Bacteroides thetaiotaomicron BT_2272 Chromosome partition protein Smc

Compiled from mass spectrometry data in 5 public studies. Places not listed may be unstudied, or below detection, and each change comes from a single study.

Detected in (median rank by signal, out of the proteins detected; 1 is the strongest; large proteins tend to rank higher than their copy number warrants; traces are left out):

- cultured cells (Bacteroides thetaiotaomicron with Agathobacter rectalis); #78 of 2000 (1 study)
- cultured cells; #77 of 1900 (4 studies, 40 to 150)

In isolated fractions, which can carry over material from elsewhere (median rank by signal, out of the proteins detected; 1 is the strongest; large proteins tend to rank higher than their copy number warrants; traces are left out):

- cultured cells, membranes; #4 of 3200 (1 study)

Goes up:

- BT1221 (G6PDH) deletion vs wild type — whole cells of Bacteroides thetaiotaomicron VPI-5482 — 1.7x (n=6)

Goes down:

- egg-white protein vs glucose as sole carbon source — Bacteroides thetaiotaomicron VPI-5482 cultures in minimal medium — 1.7x (n=3)